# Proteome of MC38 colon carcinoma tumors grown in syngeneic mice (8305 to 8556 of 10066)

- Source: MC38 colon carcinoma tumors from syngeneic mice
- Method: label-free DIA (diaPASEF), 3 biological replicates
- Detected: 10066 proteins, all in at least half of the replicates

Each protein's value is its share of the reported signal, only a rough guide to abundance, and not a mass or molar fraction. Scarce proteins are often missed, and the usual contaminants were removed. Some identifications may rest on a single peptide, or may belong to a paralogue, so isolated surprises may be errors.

Mospd3 (Motile sperm domain-containing protein 3): 2.6 ppm; Rab28 (Ras-related protein Rab-28): 2.6 ppm; Cd99l2 (CD99 antigen-like protein 2): 2.6 ppm; Arid5b (AT-rich interactive domain-containing protein 5B): 2.6 ppm; Cdh2 (Cadherin-2): 2.6 ppm; Fastkd3 (FAST kinase domain-containing protein 3, mitochondrial): 2.6 ppm; Fbxl7 (F-box/LRR-repeat protein 7): 2.6 ppm; Traf3ip2 (E3 ubiquitin ligase TRAF3IP2): 2.6 ppm; Ubn2 (Ubinuclein-2): 2.6 ppm; Fancg (Fanconi anemia group G protein homolog): 2.6 ppm; P01654 (Ig kappa chain V-III region PC 2880/PC 1229): 2.6 ppm, found in 2 of 3; Eif4enif1 (Eukaryotic translation initiation factor 4E transporter): 2.6 ppm; Cbfa2t2 (Protein CBFA2T2): 2.6 ppm; Slc6a4 (Sodium-dependent serotonin transporter): 2.6 ppm, found in 2 of 3; Edrf1 (Erythroid differentiation-related factor 1): 2.6 ppm; Efnb1 (Ephrin-B1): 2.6 ppm; Adamts4 (A disintegrin and metalloproteinase with thrombospondin motifs 4): 2.6 ppm; Gpr171 (G-protein coupled receptor 171): 2.6 ppm.
Gdf3 (Growth/differentiation factor 3): 2.6 ppm; Ttll4 (Tubulin monoglutamylase TTLL4): 2.6 ppm; Irf1 (Interferon regulatory factor 1): 2.6 ppm; Tmem185b (Transmembrane protein 185B): 2.6 ppm; Fv1 (Friend virus susceptibility protein 1): 2.6 ppm; Zdhhc16 (Palmitoyltransferase ZDHHC16): 2.6 ppm; Tnfaip1 (BTB/POZ domain-containing adapter for CUL3-mediated RhoA degradation protein 2): 2.6 ppm; Znf24 (Zinc finger protein 24): 2.6 ppm; Tnfrsf14 (Tumor necrosis factor receptor superfamily member 14): 2.6 ppm; Ckap2l (Cytoskeleton-associated protein 2-like): 2.5 ppm; Ift80 (Intraflagellar transport protein 80 homolog): 2.5 ppm; Pid1 (PTB-containing, cubilin and LRP1-interacting protein): 2.5 ppm; Neurl4 (Neuralized-like protein 4): 2.5 ppm; Srr (Serine racemase): 2.5 ppm; Llgl2 (LLGL scribble cell polarity complex component 2): 2.5 ppm; Znf8 (Zinc finger protein 8): 2.5 ppm; L1cam (Neural cell adhesion molecule L1): 2.5 ppm, found in 2 of 3; Srgap3 (SLIT-ROBO Rho GTPase-activating protein 3): 2.5 ppm.
Blnk (B-cell linker protein): 2.5 ppm; Med29 (Mediator of RNA polymerase II transcription subunit 29): 2.5 ppm; F13b (Coagulation factor XIII B chain): 2.5 ppm; Ggact (Gamma-glutamylaminecyclotransferase): 2.5 ppm; Dcp2 (m7GpppN-mRNA hydrolase): 2.5 ppm; Pag1 (Phosphoprotein associated with glycosphingolipid-enriched microdomains 1): 2.5 ppm; Kics2 (KICSTOR subunit 2): 2.5 ppm; Midn (Midnolin): 2.5 ppm; Eno2 (Gamma-enolase): 2.5 ppm, found in 2 of 3; Tstd2 (Thiosulfate sulfurtransferase/rhodanese-like domain-containing protein 2): 2.5 ppm; Snrnp27 (U4/U6.U5 small nuclear ribonucleoprotein 27 kDa protein): 2.5 ppm; Q5EBG8 (Uncharacterized protein C1orf50 homolog): 2.5 ppm; Tyw3 (tRNA wybutosine-synthesizing protein 3 homolog): 2.5 ppm; Sema4d (Semaphorin-4D): 2.5 ppm; Gimap1 (GTPase IMAP family member 1): 2.5 ppm; Ppp2r2c (Serine/threonine-protein phosphatase 2A 55 kDa regulatory subunit B gamma isoform): 2.5 ppm, found in 2 of 3; Bbs9 (Protein PTHB1): 2.5 ppm; Eif1ad (Probable RNA-binding protein EIF1AD): 2.5 ppm.
Tbc1d7 (TBC1 domain family member 7): 2.5 ppm; Klrb1a/Klrb1b (Killer cell lectin-like receptor subfamily B member 1A): 2.5 ppm; Atrnl1 (Attractin-like protein 1): 2.5 ppm; Plekhg5 (Pleckstrin homology domain-containing family G member 5): 2.5 ppm; Abcc10 (ATP-binding cassette sub-family C member 10): 2.5 ppm; Taf1a (TATA box-binding protein-associated factor RNA polymerase I subunit A): 2.5 ppm; Pstk (L-seryl-tRNA(Sec) kinase): 2.5 ppm; Pdcd1lg2 (Programmed cell death 1 ligand 2): 2.5 ppm; Fsip2 (Fibrous sheath-interacting protein 2): 2.5 ppm, found in 2 of 3; Clec1b (C-type lectin domain family 1 member B): 2.5 ppm; Ppm1d (Protein phosphatase 1D): 2.5 ppm; Lbp (Lipopolysaccharide-binding protein): 2.5 ppm; Sema3b (Semaphorin-3B): 2.5 ppm; Mboat1 (Membrane-bound glycerophospholipid O-acyltransferase 1): 2.5 ppm; Plekhg3 (Pleckstrin homology domain-containing family G member 3): 2.5 ppm; Gpr34 (Probable G-protein coupled receptor 34): 2.5 ppm; Nfkbie (NF-kappa-B inhibitor epsilon): 2.5 ppm; Oas2 (2'-5'-oligoadenylate synthase 2): 2.5 ppm.
Snapc1 (snRNA-activating protein complex subunit 1): 2.5 ppm; Cnot6 (CCR4-NOT transcription complex subunit 6): 2.5 ppm; Ssbp2 (Single-stranded DNA-binding protein 2): 2.5 ppm; Apob (Apolipoprotein B-100): 2.5 ppm; Kynu (Kynureninase): 2.5 ppm, found in 2 of 3; Mink1 (Misshapen-like kinase 1): 2.5 ppm; Rhbdd2 (Rhomboid domain-containing protein 2): 2.5 ppm; Rnf216 (E3 ubiquitin-protein ligase RNF216): 2.5 ppm; Akt3 (RAC-gamma serine/threonine-protein kinase): 2.5 ppm; Pdcd1 (Programmed cell death protein 1): 2.5 ppm; Nostrin (Nostrin): 2.5 ppm; Rusc1 (AP-4 complex accessory subunit RUSC1): 2.5 ppm; Epc2 (Enhancer of polycomb homolog 2): 2.5 ppm; Ccdc69 (Coiled-coil domain-containing protein 69): 2.5 ppm, found in 2 of 3; B3gnt9 (UDP-GlcNAc:betaGal beta-1,3-N-acetylglucosaminyltransferase 9): 2.4 ppm; Zbtb1 (Zinc finger and BTB domain-containing protein 1): 2.4 ppm; Ccnt2 (Cyclin-T2): 2.4 ppm; Tmem164 (Transmembrane protein 164): 2.4 ppm.
Arel1 (Apoptosis-resistant E3 ubiquitin protein ligase 1): 2.4 ppm; Hsf4 (Heat shock factor protein 4): 2.4 ppm, found in 2 of 3; Lyrm7 (Complex III assembly factor LYRM7): 2.4 ppm; Angel1 (Protein angel homolog 1): 2.4 ppm; Fhip1b (FHF complex subunit HOOK-interacting protein 1B): 2.4 ppm; Phlpp1 (PH domain leucine-rich repeat-containing protein phosphatase 1): 2.4 ppm; Cyp2f2 (Cytochrome P450 2F2): 2.4 ppm; Arhgef4 (Rho guanine nucleotide exchange factor 4): 2.4 ppm, found in 2 of 3; Sec22a (Vesicle-trafficking protein SEC22a): 2.4 ppm; Slc6a17 (Sodium-dependent neutral amino acid transporter SLC6A17): 2.4 ppm; Snx19 (Sorting nexin-19): 2.4 ppm; Zmat5 (Zinc finger matrin-type protein 5): 2.4 ppm; Cdc20 (Cell division cycle protein 20 homolog): 2.4 ppm; Rtn2 (Reticulon-2): 2.4 ppm; Tnfaip3 (Tumor necrosis factor alpha-induced protein 3): 2.4 ppm; Ppp1r11 (E3 ubiquitin-protein ligase PPP1R11): 2.4 ppm; Rwdd2b (RWD domain-containing protein 2B): 2.4 ppm; Traf4 (TNF receptor-associated factor 4): 2.4 ppm.
Podxl (Podocalyxin): 2.4 ppm; Prelid3b (PRELI domain containing protein 3B): 2.4 ppm; Grk5 (G protein-coupled receptor kinase 5): 2.4 ppm; Mtmr11 (Myotubularin-related protein 11): 2.4 ppm; Slc7a7 (Y+L amino acid transporter 1): 2.4 ppm; Tada2a (Transcriptional adapter 2-alpha): 2.4 ppm; Pigp (Phosphatidylinositol N-acetylglucosaminyltransferase subunit P): 2.4 ppm; Armc9 (LisH domain-containing protein ARMC9): 2.4 ppm; Ift20 (Intraflagellar transport protein 20 homolog): 2.4 ppm; Ropn1l (Ropporin-1-like protein): 2.4 ppm; Pklr (Pyruvate kinase PKLR): 2.4 ppm; Fam20c (Extracellular serine/threonine protein kinase FAM20C): 2.4 ppm; Kbtbd8 (Kelch repeat and BTB domain-containing protein 8): 2.4 ppm; Net1 (Neuroepithelial cell-transforming gene 1 protein): 2.4 ppm; Mfap3 (Microfibril-associated glycoprotein 3): 2.4 ppm; Tfeb (Transcription factor EB): 2.4 ppm; Ptov1 (Prostate tumor-overexpressed gene 1 protein homolog): 2.4 ppm; Rnd3 (Rho-related GTP-binding protein RhoE): 2.4 ppm.
Bltp1 (Bridge-like lipid transfer protein family member 1): 2.4 ppm; Gtf3a (Transcription factor IIIA): 2.4 ppm; Rbmy/Rbmyf9 (RNA-binding motif protein, Y chromosome): 2.4 ppm; Slc41a2 (Solute carrier family 41 member 2): 2.4 ppm; Fli1 (Friend leukemia integration 1 transcription factor): 2.4 ppm; Ceacam1 (Cell adhesion molecule CEACAM1): 2.4 ppm; Gdpgp1 (GDP-D-glucose phosphorylase 1): 2.4 ppm; Rap1gap2 (Rap1 GTPase-activating protein 2): 2.4 ppm; Axin1 (Axin-1): 2.4 ppm; Recql5 (ATP-dependent DNA helicase Q5): 2.4 ppm; Thbs4 (Thrombospondin-4): 2.4 ppm; P01636 (Ig kappa chain V-V region MOPC 149): 2.4 ppm; Frmd4b (FERM domain-containing protein 4B): 2.4 ppm; Lpar2 (Lysophosphatidic acid receptor 2): 2.4 ppm; Mapkap1 (Target of rapamycin complex 2 subunit MAPKAP1): 2.4 ppm; Klf16 (Krueppel-like factor 16): 2.4 ppm; Rnpepl1 (Aminopeptidase RNPEPL1): 2.4 ppm; Togaram1 (TOG array regulator of axonemal microtubules protein 1): 2.4 ppm.
Magi1 (Membrane-associated guanylate kinase, WW and PDZ domain-containing protein 1): 2.4 ppm; Reck (Reversion-inducing cysteine-rich protein with Kazal motifs): 2.4 ppm; Echdc3 (Enoyl-CoA hydratase domain-containing protein 3, mitochondrial): 2.4 ppm; Abhd18 (Protein ABHD18): 2.4 ppm, found in 2 of 3; Ift122 (Intraflagellar transport protein 122 homolog): 2.4 ppm; Zfp90 (Zinc finger protein 90): 2.4 ppm; Ogfod2 (2-oxoglutarate and iron-dependent oxygenase domain-containing protein 2): 2.4 ppm; Fbrs (Probable fibrosin-1): 2.4 ppm; Ace (Angiotensin-converting enzyme): 2.4 ppm; Anapc11 (Anaphase-promoting complex subunit 11): 2.3 ppm; Serpinb5 (Serpin B5): 2.3 ppm; Castor2 (Cytosolic arginine sensor for mTORC1 subunit 2): 2.3 ppm; Cerk (Ceramide kinase): 2.3 ppm; Ctse (Cathepsin E): 2.3 ppm, found in 2 of 3; Lmo4 (LIM domain transcription factor LMO4): 2.3 ppm; Tasp1 (Threonine aspartase 1): 2.3 ppm; Nefl (Neurofilament light polypeptide): 2.3 ppm; Glb1l (Beta-galactosidase-1-like protein): 2.3 ppm.
Gigyf1 (GRB10-interacting GYF protein 1): 2.3 ppm; Abhd17c (Alpha/beta hydrolase domain-containing protein 17C): 2.3 ppm; Piga (Phosphatidylinositol N-acetylglucosaminyltransferase subunit A): 2.3 ppm; Fuom (Fucose mutarotase): 2.3 ppm; Pcdhga4 (Protocadherin gamma-A4): 2.3 ppm; Amd2/Amd1 (S-adenosylmethionine decarboxylase proenzyme 2): 2.3 ppm; Fmn1 (Formin-1): 2.3 ppm; Phospho1 (Phosphoethanolamine/phosphocholine phosphatase): 2.3 ppm, found in 2 of 3; Chn2 (Beta-chimaerin): 2.3 ppm; Bahd1 (Bromo adjacent homology domain-containing 1 protein): 2.3 ppm; Rnf5 (E3 ubiquitin-protein ligase RNF5): 2.3 ppm; Lrp5 (Low-density lipoprotein receptor-related protein 5): 2.3 ppm; Hyal2 (Hyaluronidase-2): 2.3 ppm; Tnfrsf1b (Tumor necrosis factor receptor superfamily member 1B): 2.3 ppm; Crtc2 (CREB-regulated transcription coactivator 2): 2.3 ppm; Acsbg1 (Long-chain-fatty-acid--CoA ligase ACSBG1): 2.3 ppm; Snapc4 (snRNA-activating protein complex subunit 4): 2.3 ppm; Kyat1 (Kynurenine--oxoglutarate transaminase 1): 2.3 ppm.
Nova2 (RNA-binding protein Nova-2): 2.3 ppm; Dapp1 (Dual adapter for phosphotyrosine and 3-phosphotyrosine and 3-phosphoinositide): 2.3 ppm; Cklf (Chemokine-like factor): 2.3 ppm; Nlk (Serine/threonine-protein kinase NLK): 2.3 ppm; Flywch1 (FLYWCH-type zinc finger-containing protein 1): 2.3 ppm; Ppp1r13b (Apoptosis-stimulating of p53 protein 1): 2.3 ppm; Stk17b (Serine/threonine-protein kinase 17B): 2.3 ppm; Lama5 (Laminin subunit alpha-5): 2.3 ppm; Ctso (Cathepsin O): 2.3 ppm; Plet1 (Placenta-expressed transcript 1 protein): 2.3 ppm; Sh3bp5l (SH3 domain-binding protein 5-like): 2.3 ppm; Gmeb1 (Glucocorticoid modulatory element-binding protein 1): 2.3 ppm; Hhipl1 (HHIP-like protein 1): 2.3 ppm; Tent5a (Terminal nucleotidyltransferase 5A): 2.3 ppm; Poc5 (Centrosomal protein POC5): 2.3 ppm; Plpp5 (Phospholipid phosphatase 5): 2.3 ppm; Pttg1 (Securin): 2.3 ppm; Tlr4 (Toll-like receptor 4): 2.3 ppm.
Tspan8 (Tetraspanin-8): 2.3 ppm; Samsn1 (SAM domain-containing protein SAMSN-1): 2.3 ppm; Mcph1 (Microcephalin): 2.3 ppm; Pik3r5 (Phosphoinositide 3-kinase regulatory subunit 5): 2.3 ppm; Pcnp (PEST proteolytic signal-containing nuclear protein): 2.3 ppm; Iqcj-Schip1/Schip1 (IQCJ-SCHIP1 readthrough transcript protein): 2.3 ppm; Tbc1d10c (Carabin): 2.3 ppm; Aldh1a7 (Aldehyde dehydrogenase, cytosolic 1): 2.3 ppm; Fgd3 (FYVE, RhoGEF and PH domain-containing protein 3): 2.3 ppm; Dvl1 (Segment polarity protein dishevelled homolog DVL-1): 2.3 ppm; P01662 (Ig kappa chain V-III region ABPC 22/PC 9245): 2.3 ppm; Thbs2 (Thrombospondin-2): 2.3 ppm; Fosb (Protein FosB): 2.3 ppm, found in 2 of 3; Pms2 (Mismatch repair endonuclease PMS2): 2.3 ppm; Uvssa (UV-stimulated scaffold protein A): 2.3 ppm; Kiaa0513 (Uncharacterized protein KIAA0513): 2.3 ppm; Lins1 (Protein Lines homolog 1): 2.3 ppm; Ndufaf8 (NADH dehydrogenase [ubiquinone] 1 alpha subcomplex assembly factor 8): 2.3 ppm.
Myom1 (Myomesin-1): 2.3 ppm, found in 2 of 3; Lbh (Protein LBH): 2.3 ppm; Meis1 (Homeobox protein Meis1): 2.3 ppm; Klhl26 (Kelch-like protein 26): 2.3 ppm; Prkch (Protein kinase C eta type): 2.2 ppm; Slc26a6 (Solute carrier family 26 member 6): 2.2 ppm; Supt20h (Transcription factor SPT20 homolog): 2.2 ppm; Zscan26 (Zinc finger and SCAN domain-containing protein 26): 2.2 ppm; Zc3h12c (Probable ribonuclease ZC3H12C): 2.2 ppm; Jph1 (Junctophilin-1): 2.2 ppm; Kif16b (Kinesin-like protein KIF16B): 2.2 ppm; Simc1 (SUMO-interacting motif-containing protein 1): 2.2 ppm; Cradd (Death domain-containing protein CRADD): 2.2 ppm; Pex7 (Peroxisomal targeting signal 2 receptor): 2.2 ppm; Kansl1 (KAT8 regulatory NSL complex subunit 1): 2.2 ppm; Mllt3 (Protein AF-9): 2.2 ppm; Sirt5 (NAD-dependent protein deacylase sirtuin-5, mitochondrial): 2.2 ppm; Myc (Myc proto-oncogene protein): 2.2 ppm.
Ccdc85c (Coiled-coil domain-containing protein 85C): 2.2 ppm; Arid3a (AT-rich interactive domain-containing protein 3A): 2.2 ppm; Dusp14 (Dual specificity protein phosphatase 14): 2.2 ppm; F12 (Coagulation factor XII): 2.2 ppm; Abcd2 (ATP-binding cassette sub-family D member 2): 2.2 ppm; Itpkc (Inositol-trisphosphate 3-kinase C): 2.2 ppm; Sema3c (Semaphorin-3C): 2.2 ppm; Tmem248 (Transmembrane protein 248): 2.2 ppm; Spred2 (Sprouty-related, EVH1 domain-containing protein 2): 2.2 ppm; Nat9 (Alpha/beta-tubulin-N-acetyltransferase 9): 2.2 ppm; Pknox2 (Homeobox protein PKNOX2): 2.2 ppm; Wrap73 (WD repeat-containing protein WRAP73): 2.2 ppm; Ice1 (Little elongation complex subunit 1): 2.2 ppm; Ly6i (Lymphocyte antigen 6I): 2.2 ppm; Ctdsp2 (Carboxy-terminal domain RNA polymerase II polypeptide A small phosphatase 2): 2.2 ppm; Tnrc6b (Trinucleotide repeat-containing gene 6B protein): 2.2 ppm; Dnm3 (Dynamin-3): 2.2 ppm; Mfsd9 (Major facilitator superfamily domain-containing protein 9): 2.2 ppm.